Title: Cer 18:1;O2/26:1

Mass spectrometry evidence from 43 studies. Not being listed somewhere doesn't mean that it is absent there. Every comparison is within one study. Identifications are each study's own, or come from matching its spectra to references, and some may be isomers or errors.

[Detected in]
• blood plasma (Homo sapiens): 9 studies
• liver (Mus musculus): 5 studies
• Huh7 cells (Homo sapiens): 2 studies
• Th17 cells (Homo sapiens): 2 studies
• A549 cells (Homo sapiens): 2 studies
• MIA PaCa-2 cells (Homo sapiens): 2 studies
• liver tumor (Mus musculus): 2 studies
• 17CM98 cells (Canis lupus familiaris): 1 study
• Abram cells (Canis lupus familiaris): 1 study
• Angus cells (Canis lupus familiaris): 1 study
• Bliley cells (Canis lupus familiaris): 1 study
• C2 cells (Canis lupus familiaris): 1 study
• CML6M cells (Canis lupus familiaris): 1 study
• CMT12 cells (Canis lupus familiaris): 1 study
• CMT27 cells (Canis lupus familiaris): 1 study
• CTAC cells (Canis lupus familiaris): 1 study
• D17 cells (Canis lupus familiaris): 1 study
• DH82 cells (Canis lupus familiaris): 1 study
• Den-HSA cells (Canis lupus familiaris): 1 study
• Gracie cells (Canis lupus familiaris): 1 study
• HMPOS cells (Canis lupus familiaris): 1 study
• Jones cells (Canis lupus familiaris): 1 study
• Kinsey cells (Canis lupus familiaris): 1 study
• Nike cells (Canis lupus familiaris): 1 study
• OS24 cells (Canis lupus familiaris): 1 study
• OSA8 cells (Canis lupus familiaris): 1 study
• PARKS cells (Canis lupus familiaris): 1 study
• SB cells (Canis lupus familiaris): 1 study
• STSA-1 cells (Canis lupus familiaris): 1 study
• Tyler1 cells (Canis lupus familiaris): 1 study
• skeletal muscle (Danio rerio): 1 study
• HEK293 cells (Homo sapiens): 1 study
• dried blood spots (Homo sapiens): 1 study
• blood serum (Homo sapiens): 1 study
• liver (Homo sapiens): 1 study
• urine (Homo sapiens): 1 study
• dermal fibroblasts (Homo sapiens): 1 study
• subcutaneous adipose tissue (Homo sapiens): 1 study
• visceral adipose tissue (Homo sapiens): 1 study
• esophagus (Homo sapiens): 1 study
• bone (Homo sapiens): 1 study
• stool (Homo sapiens): 1 study
• A549 cells (Homo sapiens with Rickettsia parkeri): 1 study
• HCT116 spheroids (Homo sapiens): 1 study
• HT-29 spheroids (Homo sapiens): 1 study
• aortic valve (Homo sapiens): 1 study
• MCF-7 cells (Homo sapiens): 1 study
• T-47D cells (Homo sapiens): 1 study
• feces (Homo sapiens): 1 study
• PANC-1 cells (Homo sapiens): 1 study
• RCC4 cells (Homo sapiens): 1 study
• adrenal gland (Mus musculus): 1 study
• brown adipose tissue (Mus musculus): 1 study
• ear skin (Mus musculus): 1 study
• eye (Mus musculus): 1 study
• feces (Mus musculus): 1 study
• skeletal muscle (Mus musculus): 1 study
• small intestine (Mus musculus): 1 study
• white adipose tissue (Mus musculus): 1 study
• RAW264.7 cells (Mus musculus): 1 study
• bone marrow-derived macrophages (Mus musculus): 1 study
• blood plasma (Mus musculus): 1 study
• lung (Mus musculus): 1 study
• blood serum (Rattus norvegicus): 1 study
• blood plasma (Rattus norvegicus): 1 study
• hippocampus (Rattus norvegicus): 1 study
• heart (Rattus norvegicus): 1 study
• kidney (Rattus norvegicus): 1 study
• liver (Rattus norvegicus): 1 study

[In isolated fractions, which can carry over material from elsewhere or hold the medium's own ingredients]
• SH-SY5Y cells, endolysosomes (Homo sapiens): 1 study
• U2OS cells, mitochondria (Homo sapiens): 1 study
• U2OS cells, SMA-solubilized mitochondrial membranes (Homo sapiens): 1 study
• RAW264.7 cells, dense microsomes (Mus musculus): 1 study
• RAW264.7 cells, mitochondria (Mus musculus): 1 study
• RAW264.7 cells, nucleus (Mus musculus): 1 study
• RAW264.7 cells, plasma membrane (Mus musculus): 1 study

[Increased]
• human A549 lung cancer cells with doxycycline-inducible NRF2 shRNA and rescue construct; doxycycline vs no doxycycline, luciferase construct: 1.8× (n=4)
• tricuspid aortic valve tissue from female patients with fibro-calcific aortic valve disease; fibrotic vs mildly diseased section: 4.2× (n=6)
• tricuspid aortic valve tissue from female patients with fibro-calcific aortic valve disease; calcific vs mildly diseased section: 5× (n=6)
• tricuspid aortic valve tissue from male patients with fibro-calcific aortic valve disease; calcific vs mildly diseased section: 1.8× (n=8)
• bone marrow-derived macrophages from male C57BL/6J mice; TLR2 ligand (48 h) vs untreated: 2.8× (n=4)
• bone marrow-derived macrophages from male C57BL/6J mice; TLR3 ligand (48 h) vs untreated: 2.7× (n=4)
• bone marrow-derived macrophages from male C57BL/6J mice; TLR4 ligand (48 h) vs untreated: 4.2× (n=4)
• bone marrow-derived macrophages from male C57BL/6J mice; TLR7 ligand (48 h) vs untreated: 4.4× (n=4); this study has 3 more such comparisons
• bone marrow-derived macrophages differentiated in culture from C57BL/6J mice; TLR2 ligand (24 h) vs untreated: 2.9× (n=4)
• bone marrow-derived macrophages differentiated in culture from C57BL/6J mice; TLR3 ligand (24 h) vs untreated: 1.7× (n=4)
• bone marrow-derived macrophages differentiated in culture from C57BL/6J mice; TLR4 ligand (24 h) vs untreated: 1.7× (n=4)
• bone marrow-derived macrophages differentiated in culture from C57BL/6J mice; TLR7 ligand (24 h) vs untreated: 4.9× (n=4); this study has 6 more such comparisons
• bone marrow-derived macrophages from C57BL/6J mice; TLR2 ligand (48 h) vs untreated: 2× (n=4)
• bone marrow-derived macrophages from C57BL/6J mice; TLR3 ligand (48 h) vs untreated: 3.3× (n=4)
• bone marrow-derived macrophages from C57BL/6J mice; TLR4 ligand (48 h) vs untreated: 3.1× (n=4)
• bone marrow-derived macrophages from C57BL/6J mice; TLR7 ligand (48 h) vs untreated: 4.2× (n=4); this study has 2 more such comparisons
• bone marrow-derived macrophages from C57BL/6J mice, wild-type; TLR3 ligand vs untreated: 2.7× (n=4)
• bone marrow-derived macrophages from C57BL/6J mice, wild-type; TLR4 ligand vs untreated: 3× (n=4)
• bone marrow-derived macrophages from C57BL/6J mice, wild-type; TLR4 ligand plus interferon-gamma vs untreated: 5.4× (n=4)
• bone marrow-derived macrophages from C57BL/6J mice, IFNAR knockout; interferon-gamma vs untreated, in IFNAR knockout cells: 1.7× (n=4)
• bone marrow-derived macrophages from C57BL/6J mice, IFNAR knockout; TLR4 ligand plus interferon-gamma vs untreated, in IFNAR knockout cells: 11× (n=4)
• CD4+ T cells from human umbilical cord blood activated with anti-CD3/anti-CD28 in culture; Th17 differentiation vs Th0 control: 3.5× (n=4)
• human HCT 116 colorectal cancer spheroids; cerulenin (IC50, 48 h) vs control: 2.3× (n=5)

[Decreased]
• human A549 lung cancer cells with doxycycline-inducible NRF2 shRNA and rescue construct; NRF2 Neh4,5 mutant vs luciferase construct, both with doxycycline: 2.2× (n=4)
• esophageal biopsy tissue from patients; esophageal adenocarcinoma vs healthy normal esophagus: 9.5× (n=10)
• human MCF-7 breast cancer cells; giredestrant (1 nM, 7 days) vs DMSO: 2.1× (n=4)
• human MCF-7 breast cancer cells; giredestrant plus palbociclib (7 days) vs DMSO: 1.9× (n=4)
• human T-47D breast cancer cells; giredestrant plus palbociclib (7 days) vs DMSO: 1.8× (n=4)